acsbg2 (Long-chain-fatty-acid--CoA ligase ACSBG2) in Danio rerio

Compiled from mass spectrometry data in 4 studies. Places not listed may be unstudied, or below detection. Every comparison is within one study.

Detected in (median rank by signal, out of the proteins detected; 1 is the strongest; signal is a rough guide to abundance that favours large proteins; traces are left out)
* larva | no. 2900 of 6000 (1 study)
* larval trunk | no. 3000 of 5700 (1 study)
* embryo | no. 5100 of 7700 (1 study)

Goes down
* day 28 (late stationary phase) vs day 4 (early exponential phase), in zebrafish PAC2 embryonic cell line cultured cells: 1.8-fold (n=3)
* day 18 (early stationary phase) vs day 7 (mid-exponential phase), in zebrafish PAC2 embryonic cell line cultured cells: 6.5-fold (n=3)